Sus scrofa TMA7 (Translation machinery associated 7 homolog)

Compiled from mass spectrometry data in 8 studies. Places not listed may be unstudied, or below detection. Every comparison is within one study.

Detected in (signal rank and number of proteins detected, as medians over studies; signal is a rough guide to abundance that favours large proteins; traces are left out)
ileum [#620 of 3300 (1 study)]
pancreas [#890 of 6500 (2 studies, 650 to 1100)]
pancreatic ductal organoids [#1200 of 8300 (1 study)]
duodenum [#1100 of 3500 (1 study)]
kidney [#1400 of 3300 (1 study)]
endometrium [#2700 of 5100 (1 study)]
caudate nucleus [#2800 of 5100 (1 study)]
longissimus dorsi muscle [#3400 of 5100 (1 study)]

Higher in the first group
6 months vs 0 months old, large-body Lijiang pigs — longissimus dorsi muscle of large-body Lijiang pigs — quantified only in large 6 mo (n=3)
6 months vs 0 months old, small-body Lijiang pigs — longissimus dorsi muscle of small-body Lijiang pigs — 13× (n=3)

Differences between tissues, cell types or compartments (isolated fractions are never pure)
jejunum vs proximal colon — gastrointestinal mucus of adult pig — 1.5× higher (n=3)